## NADH dehydrogenase [ubiquinone] iron-sulfur protein 6, mitochondrial (NDUFS6), Felis catus

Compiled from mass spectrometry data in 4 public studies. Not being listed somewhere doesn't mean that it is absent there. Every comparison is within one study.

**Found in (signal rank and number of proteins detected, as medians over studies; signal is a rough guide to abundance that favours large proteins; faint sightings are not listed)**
- heart [#150 of 530 (1 study)]
- renal medulla [#680 of 2400 (1 study)]
- renal cortex [#860 of 2600 (1 study)]
- skeletal muscle [#780 of 2100 (1 study)]
- oocytes [#1500 of 3200 (1 study)]